## complement component 6 (c6), Danio rerio

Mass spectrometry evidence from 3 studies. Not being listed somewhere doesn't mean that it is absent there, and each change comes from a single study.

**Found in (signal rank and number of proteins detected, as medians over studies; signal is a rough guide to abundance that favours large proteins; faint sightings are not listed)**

• sperm; rank 480 of 4700 (1 study)
• atrium; rank 1300 of 5300 (1 study)
• ventricle; rank 1600 of 5000 (1 study)
• larval trunk; rank 2600 of 6800 (1 study)